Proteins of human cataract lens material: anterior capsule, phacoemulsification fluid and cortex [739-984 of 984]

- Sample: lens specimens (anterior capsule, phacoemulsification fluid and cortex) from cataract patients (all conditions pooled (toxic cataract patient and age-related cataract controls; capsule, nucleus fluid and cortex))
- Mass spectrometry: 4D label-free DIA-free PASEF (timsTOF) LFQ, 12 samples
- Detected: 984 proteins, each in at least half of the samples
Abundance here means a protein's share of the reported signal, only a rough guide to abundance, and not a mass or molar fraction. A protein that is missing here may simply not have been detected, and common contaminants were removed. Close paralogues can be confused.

rank	gene	abundance (ppm)	found in
739	RPS3	54	6/12
740	STAT1	54	12/12
741	COPB1	54	9/12
742	KPNA1	54	8/12
743	HSD17B2	54	7/12
744	TXNL1	53	7/12
745	MTAP	53	12/12
746	GLRX3	53	8/12
747	ATP5F1C	52	6/12
748	UMPS	52	8/12
749	SARS1	52	9/12
750	PRMT3	52	8/12
751	PGAM2	52	7/12
752	ALDH1A3	52	8/12
753	VPS26A	52	8/12
754	CLEC18A	51	6/12
755	USP9X	51	9/12
756	MYH10	51	11/12
757	ASS1	51	6/12
758	XRCC6	51	12/12
759	GOT2	51	9/12
760	TUFM	51	8/12
761	TOLLIP	51	9/12
762	SEPTIN2	50	11/12
763	PSMD5	50	11/12
764	GFPT1	50	8/12
765	FNTA	49	10/12
766	PITPNA	49	10/12
767	CPPED1	49	6/12
768	DDX3X	49	11/12
769	TXNDC17	48	7/12
770	GET3	48	8/12
771	SLC4A1	48	7/12
772	TBC1D24	48	7/12
773	RTCB	48	7/12
774	RPLP2	48	7/12
775	GSTT2B/GSTT2	47	6/12
776	DDX19B	47	9/12
777	SEC23A	47	12/12
778	DDX1	46	12/12
779	TRIM16/TRIM16L	46	9/12
780	DNM2	46	7/12
781	GFUS	46	7/12
782	MARS1	46	8/12
783	HSP90B1	46	9/12
784	RAB39B	46	8/12
785	CMPK1	46	7/12
786	PHB2	45	9/12
787	TOMM34	45	6/12
788	RBBP7	45	7/12
789	HP	45	6/12
790	TGFBI	45	8/12
791	RPS14	44	6/12
792	RPS5	44	6/12
793	COPS7A	44	11/12
794	SUMO1/SUMO1P1	44	7/12
795	PCBP2	44	7/12
796	ATOX1	44	7/12
797	ANXA3	43	9/12
798	SSBP1	43	6/12
799	NDUFS3	42	8/12
800	NID2	42	11/12
801	ARPC3	42	9/12
802	ACADVL	42	10/12
803	FKBP2	41	6/12
804	AP2M1	41	11/12
805	P4HB	41	9/12
806	HPX	41	8/12
807	UBE2O	41	8/12
808	ANKH	41	6/12
809	HNRNPC	41	8/12
810	Q6ZQU3	41	6/12
811	FGA	40	7/12
812	DDX17	40	6/12
813	PGM2	40	7/12
814	GC	40	7/12
815	PRMT1	39	9/12
816	CLIC1	39	8/12
817	TMED7	39	9/12
818	ANXA4	39	9/12
819	A2M	39	8/12
820	MYO1C	39	9/12
821	IAH1	39	8/12
822	PRKAR2B	38	8/12
823	ORM1	38	6/12
824	SEC31A	38	8/12
825	MTHFD1	38	8/12
826	UQCRC1	38	8/12
827	FRZB	37	6/12
828	RAP2A	37	7/12
829	STOM	37	6/12
830	CSNK1A1	37	7/12
831	HPRT1	37	7/12
832	EEF1D	36	8/12
833	ETFA	36	9/12
834	ATP5MG	36	7/12
835	ERP44	35	7/12
836	EFEMP1	35	6/12
837	PLCD3	35	7/12
838	HINT3	35	7/12
839	RPN2	35	8/12
840	ERLIN2	34	6/12
841	BCAP31	34	6/12
842	IQGAP1	34	9/12
843	ARMT1	34	7/12
844	USO1	33	6/12
845	TIMM17B	33	7/12
846	UBR4	33	11/12
847	GNPDA2	33	7/12
848	HEBP2	33	6/12
849	SEMA3B	33	7/12
850	PTPMT1	33	7/12
851	OBSCN	33	7/12
852	ITGB1	33	7/12
853	TXNDC5	33	6/12
854	SH3GLB2	32	8/12
855	VAMP3	32	8/12
856	VPS29	32	7/12
857	FIS1	32	7/12
858	SEPTIN7	32	6/12
859	SLC25A4	31	6/12
860	MAPRE2	31	8/12
861	ALDH2	31	6/12
862	CALR	31	7/12
863	NDUFC2/NDUFC2-KCTD14	31	6/12
864	STAT3	31	7/12
865	SLC25A39	31	7/12
866	SYNCRIP	31	6/12
867	PRNP	30	6/12
868	SERPINC1	30	10/12
869	SNX2	30	8/12
870	DHX15	30	9/12
871	PFDN5	30	6/12
872	APOB	30	11/12
873	SPNS2	29	6/12
874	DCAKD	29	6/12
875	OXSR1	29	7/12
876	DLD	29	7/12
877	GCLC	29	7/12
878	SCP2	29	7/12
879	ACSL3	29	7/12
880	FN3K	28	6/12
881	GCHFR	28	7/12
882	INPP5F	28	7/12
883	ACY1	27	7/12
884	SDHA	27	8/12
885	LTF	27	12/12
886	MAP2K1	26	7/12
887	SEPTIN10	26	7/12
888	DIP2B	26	7/12
889	BSG	26	6/12
890	B4DE59	26	6/12
891	MPST	26	8/12
892	NT5C	26	6/12
893	RAB14	25	6/12
894	PSMB6	25	6/12
895	DYNC1I1	25	8/12
896	CTNND1	25	7/12
897	RTRAF	25	7/12
898	EIF4G1	25	7/12
899	ALDH16A1	24	6/12
900	SLC12A2	24	9/12
901	STUB1	24	6/12
902	PSMD9	24	6/12
903	TUBB6	24	7/12
904	DCTN4	24	9/12
905	TPD52L1	23	8/12
906	TTLL12	23	7/12
907	VPS16	23	6/12
908	NDUFA10	23	6/12
909	CYC1	23	7/12
910	CSNK2A3	23	8/12
911	ECPAS	23	6/12
912	PPA1	23	6/12
913	ESYT1	23	6/12
914	PEF1	22	8/12
915	RPS3A	22	6/12
916	HNRNPH3	22	6/12
917	HSPB2	22	6/12
918	PRKCSH	21	6/12
919	CAMK2D	21	7/12
920	RPS16	21	6/12
921	CHADL	21	7/12
922	AARSD1	21	6/12
923	PABPC1	21	7/12
924	FARSA	21	6/12
925	RPS2	20	6/12
926	RPS18	20	7/12
927	NUMA1	20	11/12
928	KERA	20	7/12
929	GMPPA	20	6/12
930	MYO18A	20	6/12
931	RPA1	20	6/12
932	NONO	19	6/12
933	DDX6	19	6/12
934	APOA4	19	7/12
935	CFB	19	9/12
936	LMNB2	19	9/12
937	ABRAXAS2	18	6/12
938	CAB39	18	7/12
939	MACF1	18	8/12
940	QPRT	18	6/12
941	EIF1/EIF1B	17	6/12
942	GLDC	17	7/12
943	SDK2	17	6/12
944	MGST3	17	6/12
945	NUCB1	17	6/12
946	TLN2	16	6/12
947	PSME2	16	6/12
948	TOM1L1	16	6/12
949	CKAP4	16	6/12
950	FBXO3	16	7/12
951	FBXO7	15	7/12
952	EIF4B	15	6/12
953	IARS2	15	6/12
954	IST1	15	7/12
955	C1QB	15	6/12
956	DDOST	14	6/12
957	HNRNPU	14	6/12
958	CALD1	14	6/12
959	CALU	14	6/12
960	EIF3H	14	6/12
961	A1BG	14	6/12
962	SPTA1	13	11/12
963	ACADS	13	6/12
964	CFH	13	11/12
965	EPHA2	12	6/12
966	PVR	12	6/12
967	ACO2	12	6/12
968	SLC3A2	12	6/12
969	LSS	12	7/12
970	AK4	11	6/12
971	SERPINA3	11	6/12
972	NAE1	10	6/12
973	ITIH4	10	7/12
974	CPNE1	9.8	6/12
975	DNAJB2	9.8	7/12
976	CORO1C	9.8	6/12
977	DYSF	8.3	6/12
978	IDH3A	7.1	6/12
979	EHD1	6.8	6/12
980	AZGP1	5.7	6/12
981	ACLY	5.1	6/12
982	IDH2	3.9	7/12
983	ANK1	2.9	8/12
984	MYH6	1.8	12/12